## Proteins in the monosomal gradient fraction of freshly harvested Arabidopsis Cvi-0 seeds (rows 1–244 of 5865)

Freshly harvested dry seeds of the deeply dormant Arabidopsis accession Cape Verde Islands (Cvi-0) were extracted and fractionated on a sucrose gradient. Fractions containing single ribosomes and ribosomal subunits were pooled and their proteins identified by label-free mass spectrometry. Cvi-0 seeds need months of dry storage (after-ripening) or other cues before they will germinate.

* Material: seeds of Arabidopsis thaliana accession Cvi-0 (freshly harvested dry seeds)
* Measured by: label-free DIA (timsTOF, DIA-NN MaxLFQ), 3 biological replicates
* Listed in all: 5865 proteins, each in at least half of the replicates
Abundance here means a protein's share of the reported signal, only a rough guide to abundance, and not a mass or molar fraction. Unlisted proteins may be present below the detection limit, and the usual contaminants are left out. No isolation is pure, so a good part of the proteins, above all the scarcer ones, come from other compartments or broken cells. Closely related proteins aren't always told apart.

| rank | gene | accession | description | abundance (%) | usual location |
| --- | --- | --- | --- | --- | --- |
| 1 | CRA1 | P15455 | 12S seed storage protein CRA1 | 5.1 | protein storage vacuole |
| 2 | CRC | Q96318 | 12S seed storage protein CRC | 3.6 | protein storage vacuole |
| 3 | At5g40420 | Q39165 | Oleosin 21.2 kDa | 2.2 | lipid droplet and membrane |
| 4 | CRB | P15456 | 12S seed storage protein CRB | 1.5 | protein storage vacuole |
| 5 | ChlADR1 | Q9FZ42 | NADPH-dependent aldehyde reductase 1, chloroplastic | 1.4 | plastid and chloroplast |
| 6 | CRD | Q9ZWA9 | 12S seed storage protein CRD | 1.2 | protein storage vacuole |
| 7 | RPL18B/RPL18C | P42791 | Large ribosomal subunit protein eL18y | 1 | cytoplasm |
| 8 | HSD1 | P0DKC5 | 11-beta-hydroxysteroid dehydrogenase 1A | 0.98 | lipid droplet and membrane |
| 9 | PAP85 | Q9LUJ7 | Vicilin-like seed storage protein At3g22640 | 0.9 |  |
| 10 | GAPC1/GAPC2 | P25858 | Glyceraldehyde-3-phosphate dehydrogenase GAPC1, cytosolic | 0.81 | cytoplasm and nucleus |
| 11 | At2g28490 | Q9SK09 | Vicilin-like seed storage protein At2g28490 | 0.78 |  |
| 12 | OL2 | Q42431 | Oleosin 20.3 kDa | 0.76 | lipid droplet and membrane |
| 13 | A1/A3/A4/… | P0DH99 | Elongation factor 1-alpha 1 | 0.76 | cytoplasm |
| 14 | AT2S3 | P15459 | 2S seed storage protein 3 | 0.73 |  |
| 15 | ARP1 | P17094 | Large ribosomal subunit protein uL3z | 0.72 | cytoplasm |
| 16 | RPL5A | Q8LBI1 | Large ribosomal subunit protein uL18z | 0.67 | cytoplasm and nucleus |
| 17 | AT2S2/AT2S3 | P15458 | 2S seed storage protein 2 | 0.67 |  |
| 18 | At3g01570 | Q9SS98 | Oleosin 5 | 0.66 | lipid droplet and membrane |
| 19 | RPL22B | Q9M9W1 | Large ribosomal subunit protein eL22z | 0.64 |  |
| 20 | LTP2 | Q9S7I3 | Non-specific lipid-transfer protein 2 | 0.63 |  |
| 21 | EM6 | Q02973 | Em-like protein GEA6 | 0.62 |  |
| 22 | TPP2 | F4JVN6 | Tripeptidyl-peptidase 2 | 0.62 |  |
| 23 | LEA29 | Q9LW12 | Late embryogenesis abundant protein 29 | 0.59 | cytoplasm and cytosol |
| 24 | RPL12A/RPL12C/RPL12B | P50883 | Large ribosomal subunit protein uL11z | 0.57 |  |
| 25 | RPL24B | P38666 | Large ribosomal subunit protein eL24y | 0.56 | cytoplasm and nucleus |
| 26 | At4g25140 | P29525 | Oleosin 18.5 kDa | 0.55 | lipid droplet and membrane |
| 27 | RPL9B | P49209 | Large ribosomal subunit protein uL6z/uL6y | 0.55 |  |
| 28 | LTA2 | Q9SQI8 | Dihydrolipoyllysine-residue acetyltransferase component 4 of pyruvate dehydrogenase complex, chloroplastic | 0.48 | plastid and chloroplast |
| 29 | AT2S1 | P15457 | 2S seed storage protein 1 | 0.47 |  |
| 30 | PXG1 | O81270 | Peroxygenase 1 | 0.45 | microsome membrane and lipid droplet |
| 31 | APA1 | O65390 | Aspartic proteinase A1 | 0.44 | vacuole |
| 32 | RPSaA | Q08682 | Small ribosomal subunit protein uS2z | 0.44 | cytoplasm |
| 33 | AT2S4 | P15460 | 2S seed storage protein 4 | 0.44 |  |
| 34 | RPL10B/RPL10A/RPL10C | Q08770 | Large ribosomal subunit protein uL16y | 0.44 |  |
| 35 | rbcL | O03042 | Ribulose bisphosphate carboxylase large chain | 0.43 | plastid and chloroplast |
| 36 | GLB1 | Q9ZST4 | Nitrogen regulatory protein P-II homolog | 0.43 | plastid and chloroplast |
| 37 | APA2 | Q8VYL3 | Aspartic proteinase A2 | 0.42 | vacuole |
| 38 | PER12 | Q96520 | Peroxidase 12 | 0.41 | secreted and vacuole |
| 39 | RPL17B/RPL17A | P51413 | Large ribosomal subunit protein uL22y | 0.4 |  |
| 40 | RPL35B/RPL35D/RPL35C/… | O80626 | Large ribosomal subunit protein uL29y | 0.39 |  |
| 41 | LEA7 | Q96270 | Late embryogenesis abundant protein 7 | 0.39 | cytoplasm and cytosol |
| 42 | MOJ9.20 | F4K5B9 | Eukaryotic aspartyl protease family protein | 0.38 |  |
| 43 | RPL27AC/RPL27AB | P49637 | Large ribosomal subunit protein uL15x | 0.38 |  |
| 44 | RPL11B/RPL11A | P42794 | Large ribosomal subunit protein uL5y/uL5x/uL5w | 0.38 | nucleus and cytoplasm |
| 45 | At5g01670 | F4K9G7 | NAD(P)-linked oxidoreductase superfamily protein | 0.35 |  |
| 46 | RPL23AA/RPL23AB | Q8LD46 | Large ribosomal subunit protein uL23z | 0.35 |  |
| 47 | SESA5 | Q9FH31 | 2S seed storage protein 5 | 0.35 |  |
| 48 | PDIL1-1 | Q9XI01 | Protein disulfide isomerase-like 1-1 | 0.34 | endoplasmic reticulum and vacuole |
| 49 | T22H22.25 | Q9ZVL0 | Glycoprotein membrane GPI-anchored | 0.34 |  |
| 50 | RPL13B | P41127 | Large ribosomal subunit protein eL13z | 0.32 | cytoplasm |
| 51 | PER1 | O04005 | 1-Cys peroxiredoxin PER1 | 0.32 | nucleus and cytoplasm |
| 52 | RPL7AB | Q9LZH9 | Large ribosomal subunit protein eL8y | 0.3 |  |
| 53 | HSD5 | Q9T0G0 | 11-beta-hydroxysteroid dehydrogenase-like 5 | 0.3 | membrane |
| 54 | OBAP2A | Q941A4 | Oil body-associated protein 2A | 0.3 |  |
| 55 | SCPL19 | Q8VZU3 | Serine carboxypeptidase-like 19 | 0.29 | secreted |
| 56 | RPL18AB | P51418 | Large ribosomal subunit protein eL20y | 0.29 |  |
| 57 | RPL13AB | Q9LRX8 | Large ribosomal subunit protein uL13y | 0.29 |  |
| 58 | RPP0A/RPP0C/RPP0B | O04204 | Large ribosomal subunit protein uL10z | 0.27 |  |
| 59 | RPL7AA/RPL7AB | P49692 | Large ribosomal subunit protein eL8z | 0.27 |  |
| 60 | LEA25 | Q9SIN3 | Late embryogenesis abundant domain-containing protein / LEA domain-containing protein | 0.27 |  |
| 61 | OBAP1A | Q9ZVY7 | Oil body-associated protein 1A | 0.27 | lipid droplet |
| 62 | RPL35C/RPL35A | Q9M3D2 | Large ribosomal subunit protein uL29x | 0.26 |  |
| 63 | RPL7C/RPL7B/RPL7D | P60039 | Large ribosomal subunit protein uL30x | 0.26 |  |
| 64 | EIF4A1/TIF4A-2/TIF4A-3 | P41376 | Eukaryotic initiation factor 4A-1 | 0.25 | cytoplasm |
| 65 | ATTI7 | Q42330 | Defensin-like protein 192 | 0.25 | secreted |
| 66 | MLP1 | Q39132 | At1g14950/F10B6_18 | 0.25 |  |
| 67 | RPL6C/RPL6B/RPL6A | Q9C9C5 | Large ribosomal subunit protein eL6x | 0.25 |  |
| 68 | CYS6 | Q8H0X6 | Cysteine proteinase inhibitor 6 | 0.25 | secreted |
| 69 | NSP2 | O49326 | Thiohydroximate-O-sulfate sulfur/sulfate-lyase (nitrile-forming) NSP2 | 0.25 |  |
| 70 | GLX1 | O65398 | Lactoylglutathione lyase GLX1 | 0.25 |  |
| 71 | At3g05260 | Q9MA93 | Glucose and ribitol dehydrogenase homolog 2 | 0.24 |  |
| 72 | OL3 | Q43284 | Oleosin 14.9 kDa | 0.24 | lipid droplet and membrane |
| 73 | F26G5_50 | Q9LXQ2 | At3g44100 | 0.24 |  |
| 74 | RPL4D/RPL4A | P49691 | Large ribosomal subunit protein uL4y | 0.24 |  |
| 75 | RPL8A/RPL8C | P46286 | Large ribosomal subunit protein uL2z | 0.24 | cytoplasm |
| 76 | At3g17520 | F4J573 | Late embryogenesis abundant protein (LEA) family protein | 0.23 |  |
| 77 | At4g36700 | F4JQG6 | Vicilin-like seed storage protein At4g36700 | 0.23 |  |
| 78 | TCTP1 | P31265 | Translationally-controlled tumor protein 1 | 0.23 | cytoplasm and cytosol |
| 79 | EMB3003 | Q9C8P0 | Dihydrolipoyllysine-residue acetyltransferase component 5 of pyruvate dehydrogenase complex, chloroplastic | 0.23 | plastid and chloroplast |
| 80 | LEA46 | Q9FG31 | Late embryogenesis abundant protein 46 | 0.23 |  |
| 81 | KAS1 | P52410 | 3-oxoacyl-[acyl-carrier-protein] synthase I, chloroplastic | 0.23 | plastid and chloroplast |
| 82 | At5g22880/At1g07790/At2g28720/… | Q9FFC0 | Histone H2B.10 | 0.22 | nucleus and chromosome |
| 83 | At4g21020 | Q9SUB2 | Late embryogenesis abundant protein (LEA) family protein | 0.21 |  |
| 84 | RPL21A/RPL21E | Q43291 | Large ribosomal subunit protein eL21z/eL21y | 0.21 |  |
| 85 | RPL7B | P60040 | Large ribosomal subunit protein uL30y | 0.21 |  |
| 86 | RPS27AB/RPS27AC/UBQ9 | P59232 | Ubiquitin-ribosomal protein eS31y fusion protein | 0.2 | cytoplasm and nucleus |
| 87 | PRXIIE | Q949U7 | Peroxiredoxin-2E, chloroplastic | 0.2 | plastid and chloroplast |
| 88 | VSR1 | P93026 | Vacuolar-sorting receptor 1 | 0.2 | membrane and Golgi |
| 89 | BIP2/BIP1 | Q39043 | Heat shock 70 kDa protein BIP2 | 0.2 | endoplasmic reticulum and nucleus |
| 90 | RPL19C/RPL19A | P49693 | Large ribosomal subunit protein eL19y | 0.2 |  |
| 91 | VSR3/VSR4 | O80977 | Vacuolar-sorting receptor 3 | 0.19 | membrane and Golgi |
| 92 | RPL22C/RPL22B | Q9FE58 | Large ribosomal subunit protein eL22y | 0.19 |  |
| 93 | RPS13A/RPS13B | P59223 | Small ribosomal subunit protein uS15z | 0.19 |  |
| 94 | RPS6A/RPS6B | O48549 | Small ribosomal subunit protein eS6z | 0.19 |  |
| 95 | RPL15A/RPL15B | O23515 | Large ribosomal subunit protein eL15z | 0.18 |  |
| 96 | RPL36A/RPL36B | O80929 | Large ribosomal subunit protein eL36z | 0.17 |  |
| 97 | BGLU19 | Q9LIF9 | Beta-glucosidase 19 | 0.17 | endoplasmic reticulum |
| 98 | RPL30C | Q9LSA3 | Large ribosomal subunit protein eL30x | 0.17 |  |
| 99 | HVA22B | Q9SYX7 | HVA22-like protein b | 0.17 | membrane |
| 100 | SSL9 | Q9M1J6 | Protein STRICTOSIDINE SYNTHASE-LIKE 9 | 0.17 | vacuole |
| 101 | ATTI2 | O22866 | Defensin-like protein 193 | 0.17 | secreted |
| 102 | PAP6 | Q9LW57 | Plastid-lipid-associated protein 6, chloroplastic | 0.16 | plastid and chloroplast |
| 103 | GAPA1/GAPA2 | P25856 | Glyceraldehyde-3-phosphate dehydrogenase GAPA1, chloroplastic | 0.16 | plastid and chloroplast |
| 104 | AIG2LA | Q9FIX2 | AIG2-like protein A | 0.16 |  |
| 105 | RPL23A | P49690 | Large ribosomal subunit protein uL14x/uL14z/uL14y | 0.16 |  |
| 106 | FBA8 | Q9LF98 | Fructose-bisphosphate aldolase 8, cytosolic | 0.16 | cytoplasm and cytosol |
| 107 | XTH25 | Q38907 | Probable xyloglucan endotransglucosylase/hydrolase protein 25 | 0.16 | secreted and cell wall |
| 108 | CYP18-3 | P34790 | Peptidyl-prolyl cis-trans isomerase CYP18-3 | 0.16 | cytoplasm |
| 109 | RPS20A/RPS20B | P49200 | Small ribosomal subunit protein uS10z/uS10x | 0.15 |  |
| 110 | RPS28C | P34789 | Small ribosomal subunit protein eS28x | 0.15 | cytoplasm |
| 111 | At1g24360 | P33207 | 3-oxoacyl-[acyl-carrier-protein] reductase, chloroplastic | 0.15 | plastid and chloroplast |
| 112 | LPD2 | F4JLP5 | Dihydrolipoyl dehydrogenase 2, chloroplastic | 0.15 | plastid and chloroplast |
| 113 | ENO2 | P25696 | Bifunctional enolase 2/transcriptional activator | 0.15 | cytoplasm and cytosol |
| 114 | GAPB | P25857 | Glyceraldehyde-3-phosphate dehydrogenase GAPB, chloroplastic | 0.14 | plastid and chloroplast |
| 115 | At3g53040 | Q9LF88 | Late embryogenesis abundant protein At3g53040 | 0.14 |  |
| 116 | TRX3 | Q42403 | Thioredoxin H3 | 0.14 | cytoplasm |
| 117 | APA3 | Q9XEC4 | Aspartic proteinase A3 | 0.14 | secreted |
| 118 | RPS18A | P34788 | Small ribosomal subunit protein uS13z/uS13y/uS13x | 0.14 | cytoplasm |
| 119 | CTIMC | P48491 | Triosephosphate isomerase, cytosolic | 0.14 | cytoplasm and mitochondrion |
| 120 | At1g56190/PGK1 | P50318 | Phosphoglycerate kinase 2, chloroplastic | 0.14 | plastid and chloroplast |
| 121 | RBG8 | Q03251 | Glycine-rich RNA-binding protein 8 | 0.14 | cytoplasm and nucleus |
| 122 | NADP-ME1 | O82191 | NADP-dependent malic enzyme 1 | 0.14 | cytoplasm |
| 123 | MLP3 | Q39133 | Major latex protein type3 | 0.14 |  |
| 124 | ATS3 | Q9LYP6 | Embryo-specific protein ATS3 | 0.13 | secreted |
| 125 | ELF5A-3 | Q9C505 | Eukaryotic translation initiation factor 5A-3 | 0.13 |  |
| 126 | RACK1A | O24456 | Small ribosomal subunit protein RACK1z | 0.13 | cytoplasm and nucleus |
| 127 | RPS16B | Q9M8X9 | Small ribosomal subunit protein uS9y | 0.13 |  |
| 128 | RPS3C/RPS3B/RPS3A | Q9FJA6 | Small ribosomal subunit protein uS3x | 0.13 |  |
| 129 | RPS11A | P16181 | Small ribosomal subunit protein uS17z | 0.13 | cytoplasm |
| 130 | MLP2 | Q96274 | Major latex homologue type2 | 0.13 |  |
| 131 | ADH1 | P06525 | Alcohol dehydrogenase class-P | 0.13 | cytoplasm |
| 132 | RPL38A | O22860 | Large ribosomal subunit protein eL38z/eL38y | 0.13 |  |
| 133 | TIP3-2/TIP3-1 | O22588 | Probable aquaporin TIP3-2 | 0.13 | vacuole |
| 134 | LPD1 | A8MS68 | Dihydrolipoyl dehydrogenase 1, chloroplastic | 0.12 | plastid and chloroplast |
| 135 | PRXIIB | Q9XEX2 | Peroxiredoxin-2B | 0.12 | cytoplasm |
| 136 | MOD1 | Q9SLA8 | Enoyl-[acyl-carrier-protein] reductase [NADH], chloroplastic | 0.12 | plastid and chloroplast |
| 137 | MSD2 | Q9LYK8 | Superoxide dismutase [Mn] 2, mitochondrial | 0.12 | mitochondrion |
| 138 | RPP0B | Q42112 | Large ribosomal subunit protein uL10y | 0.12 |  |
| 139 | LTI65 | Q04980 | Low-temperature-induced 65 kDa protein | 0.12 |  |
| 140 | atpB | P19366 | ATP synthase subunit beta, chloroplastic | 0.12 | plastid and chloroplast |
| 141 | NDK1 | P39207 | Nucleoside diphosphate kinase 1 | 0.12 | peroxisome and nucleus |
| 142 | UGP1/UGP2 | P57751 | UTP--glucose-1-phosphate uridylyltransferase 1 | 0.12 | cytoplasm |
| 143 | At2g18540 | F4IQK5 | Vicilin-like seed storage protein At2g18540 | 0.12 |  |
| 144 | FBA4/FBA5/FBA8/… | F4KGQ0 | Fructose-bisphosphate aldolase 4, cytosolic | 0.12 | cytoplasm and cytosol |
| 145 | RPL28A | O82204 | Large ribosomal subunit protein eL28z | 0.12 | cytoplasm and nucleus |
| 146 | RPP3B | Q9LVC9 | Large ribosomal subunit protein P3y | 0.12 |  |
| 147 | RPS9C/RPS9B | Q9FLF0 | Small ribosomal subunit protein uS4y | 0.12 |  |
| 148 | RPL27C | P51419 | Large ribosomal subunit protein eL27x | 0.12 |  |
| 149 | NIT2 | P32962 | Nitrilase 2 | 0.12 | cell membrane |
| 150 | RPL14B | Q9T043 | Large ribosomal subunit protein eL14y | 0.12 |  |
| 151 | RPS28A | Q9SR73 | Small ribosomal subunit protein eS28z/eS28y | 0.12 |  |
| 152 | At3g11930 | B9DG73 | AT3G11930 protein | 0.12 |  |
| 153 | RPS10C/RPS10A | Q9LTF2 | Small ribosomal subunit protein eS10x | 0.11 | cytoplasm |
| 154 | RPS4D | Q8VYK6 | Small ribosomal subunit protein eS4x | 0.11 | cytoplasm |
| 155 | At1g04560 | O23029 | AWPM-19-like family protein | 0.11 |  |
| 156 | At1g42960 | Q9C7S3 | Inner membrane localized protein | 0.11 |  |
| 157 | At3g15280 | Q9LDN8 | AT3g15280/K7L4_8 | 0.11 |  |
| 158 | RPS14C/RPS14B/RPS14A | P42036 | Small ribosomal subunit protein uS11x | 0.11 | cytoplasm |
| 159 | GPX6 | O48646 | Probable phospholipid hydroperoxide glutathione peroxidase 6, mitochondrial | 0.11 | mitochondrion |
| 160 | At5g01300 | Q9M042 | PEBP (Phosphatidylethanolamine-binding protein) family protein | 0.11 |  |
| 161 | At3g15260 | Q9LDA7 | Probable protein phosphatase 2C 39 | 0.11 |  |
| 162 | ELF5A-2 | Q93VP3 | Eukaryotic translation initiation factor 5A-2 | 0.11 | cytoplasm and nucleus |
| 163 | PED1 | Q56WD9 | 3-ketoacyl-CoA thiolase 2, peroxisomal | 0.11 | peroxisome and glyoxysome |
| 164 | RPS25B/RPS25E | Q9SIK2 | Small ribosomal subunit protein eS25y | 0.1 |  |
| 165 | RPL12C | P36212 | Large ribosomal subunit protein bL12cx | 0.1 | plastid and chloroplast |
| 166 | ALDH7B4 | Q9SYG7 | Aldehyde dehydrogenase family 7 member B4 | 0.1 |  |
| 167 | CNX1 | P29402 | Calnexin homolog 1 | 0.1 | endoplasmic reticulum |
| 168 | OEP162 | Q0WMZ5 | Outer envelope pore protein 16-2, chloroplastic | 0.1 | plastid and chloroplast |
| 169 | At1g65090 | F4I9U3 | Nucleolin | 0.1 |  |
| 170 | MLS | Q9LZC3 | Malate synthase | 0.1 | glyoxysome |
| 171 | HSP70-5 | Q9S9N1 | Heat shock 70 kDa protein 5 | 0.098 | cytoplasm |
| 172 | TIL | Q9FGT8 | Temperature-induced lipocalin-1 | 0.097 | cell membrane and cytoplasm |
| 173 | RPL34A/RPL34B/RPL34C | Q42351 | Large ribosomal subunit protein eL34z | 0.097 |  |
| 174 | ACT7 | P53492 | Actin-7 | 0.096 | cytoplasm and cytoskeleton |
| 175 | BAS1/At5g06290 | Q96291 | 2-Cys peroxiredoxin BAS1, chloroplastic | 0.096 | plastid and chloroplast |
| 176 | HSP70-4 | Q9LHA8 | Heat shock 70 kDa protein 4 | 0.095 | cytoplasm and cytosol |
| 177 | EM1 | Q07187 | Em-like protein GEA1 | 0.095 |  |
| 178 | RPS27A/RPS27B | O64650 | Small ribosomal subunit protein eS27z | 0.094 |  |
| 179 | At1g47980 | F4HWR0 | Desiccation-like protein | 0.093 |  |
| 180 | ATPA | P92549 | ATP synthase subunit alpha, mitochondrial | 0.093 | mitochondrion |
| 181 | PGK3 | Q9SAJ4 | Phosphoglycerate kinase 3, cytosolic | 0.093 | cytoplasm |
| 182 | VHA-A | O23654 | V-type proton ATPase catalytic subunit A | 0.093 | vacuole |
| 183 | RABD2B/RABD2C | Q9FPJ4 | Ras-related protein RABD2b | 0.092 | Golgi |
| 184 | RPL35A | Q9SF53 | Large ribosomal subunit protein uL29z | 0.092 |  |
| 185 | NSP5 | Q93XW5 | Thiohydroximate-O-sulfate sulfur/sulfate-lyase (nitrile-forming) NSP5 | 0.091 |  |
| 186 | RPL4A | Q9SF40 | Large ribosomal subunit protein uL4z | 0.091 |  |
| 187 | CAM1/CAM4/CAM2/… | P0DH95 | Calmodulin-1 | 0.091 | cytoplasm and cell membrane |
| 188 | F6I1.15 | Q9FE54 | At1g16880 | 0.09 |  |
| 189 | At5g44310 | Q9FKV7 | Late embryogenesis abundant protein (LEA) family protein | 0.09 |  |
| 190 | At5g08670/At5g08690 | P83483 | ATP synthase subunit beta-1, mitochondrial | 0.09 | mitochondrion |
| 191 | RPL36C | Q9LZ57 | Large ribosomal subunit protein eL36x | 0.089 |  |
| 192 | CSY4 | P20115 | Citrate synthase 4, mitochondrial | 0.089 | mitochondrion |
| 193 | LTPG31 | Q8VYI9 | Non-specific lipid transfer protein GPI-anchored 31 | 0.087 | cell membrane |
| 194 | RPS7A | Q9C514 | Small ribosomal subunit protein eS7z | 0.087 |  |
| 195 | RPL37AC | Q8RXU5 | Large ribosomal subunit protein eL43y | 0.086 |  |
| 196 | LEA14 | O03983 | Probable desiccation-related protein LEA14 | 0.085 |  |
| 197 | CYP19-1 | Q38900 | Peptidyl-prolyl cis-trans isomerase CYP19-1 | 0.084 | cytoplasm |
| 198 | RPS19A | Q9SGA6 | Small ribosomal subunit protein eS19z | 0.084 |  |
| 199 | VAMP727 | Q9M376 | Vesicle-associated membrane protein 727 | 0.084 | early endosome membrane and endosome membrane |
| 200 | RPL10AB | P59230 | Large ribosomal subunit protein uL1y | 0.083 |  |
| 201 | RPN7 | Q93Y35 | 26S proteasome non-ATPase regulatory subunit 6 homolog | 0.083 |  |
| 202 | CSP2 | Q41188 | Cold shock protein 2 | 0.082 | cytoplasm and nucleus |
| 203 | At1g07660 | P59259 | Histone H4 | 0.081 | nucleus and chromosome |
| 204 | RPS2C/RPS2D | P49688 | Small ribosomal subunit protein uS5x | 0.081 |  |
| 205 | RPL26A | P51414 | Large ribosomal subunit protein uL24z | 0.081 |  |
| 206 | F26K9_160 | Q9LZJ2 | AT3g62730/F26K9_160 | 0.079 |  |
| 207 | RAB28 | Q9LJ97 | Late embryogenesis abundant protein 31 | 0.079 | nucleus and nucleolus |
| 208 | SYT1 | Q9SKR2 | Synaptotagmin-1 | 0.079 | cell membrane and endosome membrane |
| 209 | NUDT3 | Q8L831 | Nudix hydrolase 3 | 0.078 |  |
| 210 | SMP1 | Q9LE44 | SEED MATURATION PROTEIN 1 | 0.077 |  |
| 211 | TUBB1/TUBB4/TUBB5/… | P12411 | Tubulin beta-1 chain | 0.076 | cytoplasm and cytoskeleton |
| 212 | CUAO | Q8L742 | Amine oxidase | 0.076 |  |
| 213 | BGAL3 | Q9SCV9 | Beta-galactosidase 3 | 0.074 | secreted and extracellular space |
| 214 | FBA6 | Q9SJQ9 | Fructose-bisphosphate aldolase 6, cytosolic | 0.074 | cytoplasm and cytosol |
| 215 | RPL30B/RPL30C | Q8VZ19 | Large ribosomal subunit protein eL30y | 0.074 |  |
| 216 | PXG2 | Q9FLN9 | Peroxygenase 2 | 0.074 | lipid droplet |
| 217 | FER2 | Q9SRL5 | Ferritin-2, chloroplastic | 0.073 | plastid and chloroplast |
| 218 | YIP4B | Q93VH1 | Protein YIP4b | 0.073 | Golgi |
| 219 | RGP1 | Q9SRT9 | UDP-arabinopyranose mutase 1 | 0.073 | cytoplasm and cytosol |
| 220 | At1g75280 | P52577 | Isoflavone reductase homolog P3 | 0.072 | cytoplasm |
| 221 | At3g22845 | Q9LIL4 | Transmembrane emp24 domain-containing protein p24beta3 | 0.072 | Golgi |
| 222 | LOS1 | Q9ASR1 | Elongation factor 2 | 0.071 | cytoplasm |
| 223 | RPS5A | Q9ZUT9 | Small ribosomal subunit protein uS7z | 0.071 |  |
| 224 | At4g25580 | Q8RY15 | At4g25580/M7J2_50 | 0.071 |  |
| 225 | TRA2 | Q9LYR4 | Aldolase-type TIM barrel family protein | 0.071 |  |
| 226 | RPS9B | Q9LXG1 | Small ribosomal subunit protein uS4z | 0.071 |  |
| 227 | SCPL17 | Q9C7D6 | Serine carboxypeptidase-like 17 | 0.071 | secreted |
| 228 | GAPC2 | Q9FX54 | Glyceraldehyde-3-phosphate dehydrogenase GAPC2, cytosolic | 0.07 | cytoplasm and nucleus |
| 229 | PDF1.1 | P30224 | Defensin-like protein 13 | 0.07 | secreted |
| 230 | RPS14B | Q9CAX6 | Small ribosomal subunit protein uS11y | 0.07 | cytoplasm |
| 231 | RPS17A/RPS17D/RPS17B | P49205 | Small ribosomal subunit protein eS17z | 0.07 |  |
| 232 | CICDH | Q9SRZ6 | Cytosolic isocitrate dehydrogenase [NADP] | 0.069 | cytoplasm and cytosol |
| 233 | RPS3AB/RPS3AA | Q42262 | Small ribosomal subunit protein eS1y | 0.069 | cytoplasm |
| 234 | PDIL2-1 | O22263 | Protein disulfide-isomerase like 2-1 | 0.069 | endoplasmic reticulum |
| 235 | AAE3 | Q9SMT7 | Oxalate--CoA ligase | 0.067 | cytoplasm |
| 236 | MBF1B | Q9LXT3 | Multiprotein-bridging factor 1b | 0.067 | nucleus and nucleolus |
| 237 | PME36 | Q84R10 | Probable pectinesterase/pectinesterase inhibitor 36 | 0.067 | secreted and cell wall |
| 238 | F15H11.2 | Q9S791 | At1g70770 | 0.067 |  |
| 239 | MS1 | O50008 | 5-methyltetrahydropteroyltriglutamate--homocysteine methyltransferase 1 | 0.066 | cytoplasm and cytosol |
| 240 | PRCE3 | Q9FHB8 | Transmembrane protein | 0.065 |  |
| 241 | PRXQ | Q9LU86 | Peroxiredoxin Q, chloroplastic | 0.065 | plastid and chloroplast |
| 242 | RPS8A | Q93VG5 | Small ribosomal subunit protein eS8z | 0.065 |  |
| 243 | ADH2 | Q96533 | Alcohol dehydrogenase class-3 | 0.065 | cytoplasm |
| 244 | RPL28C | Q9M0E2 | Large ribosomal subunit protein eL28y | 0.064 |  |

Cruciferin storage proteins and oleosins lead the list, ahead of most ribosomal proteins, so the monosomal fraction of these dry seeds carries a large share of co-sedimenting reserve material. Translation elongation factor 1-alpha and cytosolic GAPDH are also prominent.